# Transcription elongation factor SPT4, putative (PF3D7_1030000) in Plasmodium falciparum

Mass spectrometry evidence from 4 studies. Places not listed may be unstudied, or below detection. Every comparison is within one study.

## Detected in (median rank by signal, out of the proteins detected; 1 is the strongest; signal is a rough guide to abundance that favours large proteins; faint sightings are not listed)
• gametocytes	#950 of 4300 (1 study)
• cultured cells	#1200 of 3800 (2 studies, 1100 to 1300)
• cultured cells (Plasmodium falciparum with Homo sapiens)	#1100 of 2500 (1 study)
• asexual blood stage (Plasmodium falciparum with Homo sapiens)	#2200 of 5900 (1 study)

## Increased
• Plasmodium falciparum parasites in cultured human red blood cells, whole cell lysate | GID2 knockout vs wild type | 1.6x (n=5)